== Endoplasmic reticulum chaperone BiP (Hspa5) in Mus musculus (entries 1 to 241 of 725) ==

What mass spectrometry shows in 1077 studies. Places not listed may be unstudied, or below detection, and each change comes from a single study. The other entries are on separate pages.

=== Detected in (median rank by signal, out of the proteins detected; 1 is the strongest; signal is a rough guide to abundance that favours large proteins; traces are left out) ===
* lung fibroblasts  rank 2 of 7100 (1 study)
* seminal vesicle  rank 1 of 560 (1 study)
* sublingual gland  rank 4 of 3900 (1 study)
* Hoxb8-FL cells  rank 4 of 2600 (1 study)
* pulmonary artery smooth muscle cells  rank 4 of 2200 (1 study)
* round spermatids  rank 8 of 6100 (2 studies, 2 to 13)
* pancreatic islets  rank 8 of 5500 (7 studies, 1 to 16)
* spermatocytes  rank 9 of 7000 (1 study)
* submandibular gland  rank 7 of 3900 (1 study)
* N9 microglia  rank 9 of 6300 (1 study)
* MIN6 cells  rank 8 of 5600 (2 studies, 5 to 12)
* colon epithelium (Mus musculus with Citrobacter rodentium)  rank 10 of 6300 (1 study)
* E0771 cells  rank 10 of 6000 (1 study)
* lacrimal gland  rank 5 of 1500 (1 study)
* Renca cells  rank 4 of 920 (1 study)
* lymph node fibroblastic reticular cells  rank 7 of 2800 (1 study)
* bone marrow-derived dendritic cells (Mus musculus with Murine coronavirus)  rank 7 of 2600 (1 study)
* fibroblasts  rank 12 of 6400 (2 studies, 11 to 13)
* RAW264.7 cells (Mus musculus with Streptococcus suis)  rank 8 of 2800 (1 study)
* NSC-34 cells  rank 13 of 6300 (1 study)
* hepatoma cells  rank 16 of 8600 (1 study)
* MutuDC cells  rank 14 of 6400 (1 study)
* colon epithelial cells  rank 12 of 4700 (5 studies, 6 to 34)
* Neuro-2a cells  rank 14 of 5200 (4 studies, 9 to 60)
* pericytes  rank 14 of 5000 (1 study)
* activated B cells  rank 18 of 7800 (2 studies, 12 to 24)
* prostate  rank 12 of 3100 (2 studies, 6 to 17)
* testis  rank 15 of 5200 (9 studies, middle half 9 to 25)
* MEF cells  rank 15 of 5100 (1 study)
* Purkinje cells  rank 11 of 2600 (1 study)
* renal proximal tubule cells  rank 10 of 2000 (1 study)
* Y1 cells  rank 13 of 3400 (1 study)
* tenocytes  rank 18 of 6200 (1 study)
* cancer-associated fibroblasts  rank 17 of 5500 (1 study)
* blood progenitor cells  rank 21 of 8300 (1 study)
* splenic red pulp macrophages  rank 19 of 6400 (1 study)
* mini-oocytes  rank 19 of 6000 (1 study)
* spinal cord neural stem cells  rank 18 of 5400 (1 study)
* mIMCD-3 cells  rank 18 of 5100 (2 studies, 17 to 18)
* granulosa cells  rank 14 of 3200 (1 study)
* Th2 cells  rank 21 of 7200 (2 studies, 18 to 24)
* RAW264.7 cells  rank 16 of 3800 (6 studies, 2 to 72)
* dorsal root ganglion macrophages  rank 11 of 1900 (1 study)
* lineage-negative bone marrow cells  rank 17 of 4000 (1 study)
* BV-2 cells  rank 21 of 6000 (5 studies, 13 to 100)
* peritoneal macrophages  rank 23 of 6800 (1 study)
* B16-F10 cells  rank 24 of 7400 (1 study)
* B16 cells  rank 21 of 5600 (1 study)
* Paneth cells (Mus musculus with Salmonella enterica)  rank 19 of 4600 (1 study)
* large intestine  rank 24 of 7300 (1 study)
* calvarial osteoblasts  rank 20 of 4800 (1 study)
* peritoneal exudate cells  rank 20 of 4700 (1 study)
* osteoclasts  rank 17 of 3400 (1 study)
* spermatogonia  rank 22 of 5900 (2 studies, 18 to 27)
* full-grown oocytes  rank 16 of 3200 (2 studies, 15 to 18)
* fetal liver HSPCs  rank 18 of 3800 (1 study)
* orthotopic ovarian tumor  rank 9 of 930 (1 study)
* spinal cord macrophages  rank 27 of 8400 (1 study)
* GT1-7 cells  rank 18 of 3700 (1 study)
* gastric epithelial cells  rank 20 of 4400 (1 study)
* Paneth cells  rank 21 of 4600 (1 study)
* cortical cultures (Mus musculus with Human alphaherpesvirus 1)  rank 20 of 4100 (1 study)
* pancreas  rank 14 of 1800 (6 studies, 2 to 26)
* KP-1 cells  rank 19 of 3600 (1 study)
* alveolar macrophages  rank 20 of 4000 (1 study)
* BMA3.1A7 cells  rank 24 of 5500 (1 study)
* lung adenocarcinoma cells  rank 24 of 5500 (1 study)
* anterior presomitic mesoderm  rank 28 of 7500 (1 study)
* reprogrammed hepatocytes  rank 20 of 3800 (1 study)
* gonadal adipose tissue  rank 26 of 6400 (1 study)
* posterior presomitic mesoderm  rank 28 of 7400 (1 study)
* CLU177 cells  rank 21 of 4100 (1 study)
* MH22a cells  rank 26 of 6300 (1 study)
* liver endothelial cells  rank 21 of 4100 (1 study)
* intestine  rank 26 of 6000 (4 studies, 15 to 33)
* liver sinusoidal endothelial cells  rank 27 of 6500 (1 study)
* somites  rank 29 of 7500 (1 study)
* MPC3 cells  rank 17 of 2500 (1 study)
* LM3 cells  rank 26 of 5800 (1 study)
* embryo head  rank 30 of 7400 (1 study)
* natural killer cells  rank 24 of 4600 (2 studies, 23 to 25)
* activated T cells  rank 17 of 2300 (1 study)
* liver-recruited macrophages  rank 25 of 4600 (1 study)
* podocytes  rank 28 of 5500 (2 studies, 21 to 34)
* stomach  rank 33 of 7700 (3 studies, 23 to 52)
* cardiac outflow tract  rank 30 of 6200 (1 study)
* embryo  rank 28 of 5400 (2 studies, 26 to 30)
* small intestine epithelium  rank 25 of 4200 (2 studies, 23 to 27)
* TtT/GF cells  rank 17 of 2000 (1 study)
* colonic mucus  rank 16 of 1500 (1 study)
* ovary  rank 34 of 6900 (2 studies, 27 to 42)
* embryonic fibroblasts  rank 29 of 4800 (26 studies, middle half 19 to 35)
* hepatocellular carcinoma tumor  rank 14 of 1100 (1 study)
* cultured microglia  rank 36 of 7000 (1 study)
* small intestine  rank 31 of 5200 (3 studies, 8 to 56)
* cytotoxic T cells  rank 35 of 6600 (5 studies, 23 to 40)
* macrophages  rank 32 of 5500 (2 studies, 26 to 38)
* CT26 cells  rank 20 of 2100 (1 study)
* γδT17 cells  rank 34 of 6100 (1 study)
* hepatocytes  rank 26 of 3600 (6 studies, 16 to 33)
* Th17 cells  rank 30 of 4600 (2 studies, 27 to 33)
* intestinal organoids  rank 30 of 4600 (3 studies, 29 to 59)
* gonadal white adipocytes  rank 39 of 7600 (1 study)
* head  rank 34 of 5800 (1 study)
* spleen  rank 36 of 6300 (12 studies, middle half 24 to 55)
* hematopoietic progenitor cells  rank 37 of 6600 (1 study)
* Hoxb8-derived macrophages  rank 33 of 5100 (2 studies, 32 to 34)
* late 1-cell embryo  rank 34 of 5200 (2 studies, 26 to 41)
* KPK cells  rank 28 of 3700 (1 study)
* skin fibroblasts  rank 34 of 5400 (1 study)
* bEnd.3 cells  rank 34 of 5300 (2 studies, 28 to 40)
* lymph node T cells  rank 39 of 7000 (1 study)
* lung tumor-derived cells  rank 20 of 1800 (1 study)
* alveolar type 2 cells  rank 29 of 3700 (1 study)
* NIH-3T3 cells  rank 30 of 4100 (10 studies, middle half 20 to 35)
* pancreatic epithelial cells  rank 35 of 5400 (1 study)
* Hoxb8 progenitor cells  rank 33 of 4800 (1 study)
* mast cells  rank 39 of 6600 (1 study)
* EpH4 cells  rank 21 of 1800 (1 study)
* peritoneal mast cells  rank 34 of 4700 (1 study)
* glomeruli  rank 49 of 9700 (1 study)
* germinal vesicle oocytes  rank 30 of 3800 (2 studies, 28 to 33)
* pancreatic cancer cells  rank 42 of 7100 (1 study)
* cortical projection neurons  rank 19 of 1400 (1 study)
* intestinal epithelial cells  rank 43 of 7300 (1 study)
* visceral adipose tissue  rank 41 of 6300 (2 studies, 24 to 58)
* tail tendon  rank 25 of 2300 (1 study)
* AML cells  rank 39 of 5600 (1 study)
* retinal progenitor cells  rank 36 of 4700 (1 study)
* 1-cell embryo  rank 24 of 2000 (2 studies, 16 to 31)
* epididymal white adipose tissue  rank 37 of 4800 (5 studies, 22 to 98)
* jejunum  rank 36 of 4500 (4 studies, 22 to 64)
* brain endothelial cells  rank 30 of 3100 (7 studies, 11 to 60)
* spinal cord stem cell cultures  rank 38 of 4900 (1 study)
* bone marrow-derived dendritic cells  rank 30 of 2900 (2 studies, 6 to 53)
* ML-1 cells  rank 46 of 7000 (1 study)
* spleen B cells  rank 43 of 5900 (2 studies, 34 to 52)
* muscle satellite cells  rank 29 of 2700 (1 study)
* pancreatic cancer organoids  rank 40 of 5100 (1 study)
* MII oocytes  rank 34 of 3800 (4 studies, 22 to 41)
* 3T3-L1 adipocytes  rank 31 of 3000 (1 study)
* cortical astrocytes  rank 36 of 3900 (2 studies, 24 to 47)
* cortical GFP-negative cells  rank 36 of 3900 (2 studies, 35 to 37)
* late 2-cell embryo  rank 42 of 5200 (2 studies, 37 to 46)
* bone marrow monocytes  rank 37 of 4100 (1 study)
* C2C12 myoblasts  rank 24 of 1700 (1 study)
* kidney abscess (Mus musculus with Staphylococcus aureus)  rank 27 of 2100 (1 study)
* preosteoclasts  rank 44 of 5600 (1 study)
* cecal submucosal edema  rank 27 of 2100 (1 study)
* NCU10K cells  rank 36 of 3600 (1 study)
* J774A.1 cells  rank 34 of 3200 (2 studies, 11 to 57)
* oocytes  rank 27 of 2000 (9 studies, middle half 16 to 41)
* B cells  rank 48 of 6000 (3 studies, 15 to 84)
* liver  rank 41 of 4300 (99 studies, middle half 26 to 66)
* LLC cells  rank 46 of 5500 (1 study)
* primary myoblasts  rank 44 of 5000 (2 studies, 8 to 81)
* lung tumor  rank 44 of 5000 (2 studies, 44 to 45)
* intestinal juice  rank 12 of 360 (1 study)
* bone marrow-derived macrophages  rank 38 of 3600 (13 studies, middle half 16 to 52)
* blood basophils  rank 39 of 3700 (1 study)
* colon  rank 38 of 3300 (12 studies, middle half 30 to 46)
* ileum  rank 26 of 1600 (3 studies, 18 to 47)
* IMG microglial cells  rank 58 of 7700 (2 studies, 27 to 89)
* abscess interface (Mus musculus with Staphylococcus aureus)  rank 31 of 2200 (1 study)
* 2-cell embryo  rank 28 of 1800 (2 studies, 22 to 35)
* small cell lung cancer cells  rank 51 of 5700 (1 study)
* Pfa1 cells  rank 43 of 4100 (1 study)
* immortalized bone marrow-derived macrophages  rank 45 of 4400 (5 studies, 13 to 230)
* Ba/F3 cells  rank 49 of 4900 (3 studies, 25 to 52)
* dorsal root ganglion  rank 62 of 7900 (3 studies, 49 to 64)
* cortical thymic epithelial cells  rank 38 of 2900 (1 study)
* cortical cultures  rank 36 of 2700 (2 studies, 22 to 51)
* C2C12 cells  rank 57 of 6100 (2 studies, 41 to 73)
* lung  rank 52 of 5000 (21 studies, middle half 38 to 75)
* hematopoietic stem cells  rank 29 of 1500 (3 studies, 18 to 55)
* forebrain excitatory neurons  rank 51 of 4700 (1 study)
* metaphase II oocytes  rank 31 of 1600 (1 study)
* kidney medullary cells  rank 50 of 4200 (1 study)
* induced regulatory T cells  rank 48 of 3800 (1 study)
* monocytic MDSCs  rank 34 of 1900 (1 study)
* oocytes and preimplantation embryos  rank 41 of 2600 (1 study)
* blastocyst  rank 52 of 4200 (5 studies, 32 to 110)
* 4-cell embryo  rank 34 of 1700 (4 studies, 22 to 43)
* mesangial cells  rank 48 of 3500 (1 study)
* proximal colon  rank 64 of 5900 (1 study)
* activated splenocytes  rank 59 of 5000 (1 study)
* sperm  rank 55 of 4200 (3 studies, 4 to 81)
* periodontal ligament  rank 19 of 500 (1 study)
* immortalized macrophages  rank 50 of 3400 (2 studies, 21 to 80)
* glomerular endothelial cells  rank 55 of 4000 (1 study)
* subcutaneous adipose tissue  rank 70 of 6200 (2 studies, 64 to 77)
* reticulocytes  rank 40 of 2000 (1 study)
* primary hepatocytes  rank 64 of 4900 (2 studies, 39 to 89)
* bone marrow pro/pre-B cells  rank 59 of 4200 (1 study)
* splenic marginal zone B cells  rank 68 of 4900 (1 study)
* thymus  rank 86 of 7800 (3 studies, 77 to 190)
* muscle stem cells  rank 74 of 5900 (2 studies, 15 to 130)
* marginal zone B cells  rank 69 of 4900 (1 study)
* CD8+ T cells  rank 80 of 6500 (15 studies, middle half 38 to 110)
* distal colon  rank 77 of 6000 (1 study)
* neuroblastoma tumor  rank 90 of 8200 (2 studies, 19 to 160)
* forearm bone  rank 80 of 6400 (1 study)
* glomerulus  rank 65 of 4200 (5 studies, 54 to 120)
* ileum (Mus musculus with Schistosoma mansoni)  rank 33 of 1100 (1 study)
* microglia  rank 76 of 5600 (10 studies, middle half 47 to 87)
* back skin  rank 61 of 3600 (1 study)
* gonadal white adipose tissue  rank 33 of 1000 (1 study)
* C2C12 myotubes  rank 64 of 3700 (4 studies, 28 to 230)
* pelvis  rank 82 of 6100 (1 study)
* bone marrow neutrophils  rank 64 of 3700 (4 studies, 54 to 96)
* pre-B cells  rank 59 of 3000 (2 studies, 41 to 77)
* 8-cell embryo  rank 47 of 1900 (4 studies, 31 to 76)
* cultured hippocampal neurons  rank 72 of 4400 (1 study)
* lung endothelial cells  rank 33 of 900 (1 study)
* subcutaneous white adipose tissue  rank 87 of 6100 (3 studies, 27 to 110)
* kidney tubules  rank 87 of 6100 (2 studies, 81 to 93)
* colon (Mus musculus with Citrobacter rodentium)  rank 79 of 4700 (1 study)
* bone marrow inflammatory monocytes  rank 95 of 6700 (1 study)
* T cells  rank 83 of 5100 (4 studies, 33 to 100)
* gastruloids  rank 83 of 5000 (1 study)
* trachea  rank 42 of 1300 (1 study)
* MC3T3 cells  rank 26 of 480 (1 study)
* astrocytes  rank 98 of 6800 (2 studies, 27 to 170)
* skin  rank 62 of 2600 (4 studies, 40 to 250)
* cochlea  rank 43 of 1300 (1 study)
* morula  rank 60 of 2400 (4 studies, 26 to 95)
* J774A.1 macrophages  rank 12 of 98 (1 study)
* cecum  rank 81 of 4200 (1 study)
* LSK hematopoietic stem and progenitor cells  rank 49 of 1500 (1 study)
* suprachiasmatic nucleus  rank 49 of 1500 (1 study)
* forebrain  rank 88 of 4700 (2 studies, 50 to 130)
* T-cell blasts  rank 84 of 4100 (1 study)
* RIL-175 cells  rank 57 of 1900 (1 study)
* mixed forebrain culture  rank 76 of 3300 (1 study)
* hippocampal neurons  rank 110 of 7300 (2 studies, 100 to 120)
* brainstem  rank 94 of 5000 (2 studies, 38 to 150)
* bone marrow myeloid cells  rank 23 of 300 (1 study)
* lung neutrophils  rank 84 of 4000 (2 studies, 74 to 95)
* cortical neurons  rank 96 of 5100 (8 studies, middle half 26 to 110)
* kidney (Mus musculus with Mouse kidney parvovirus)  rank 62 of 2100 (1 study)
* forepaw  rank 80 of 3500 (1 study)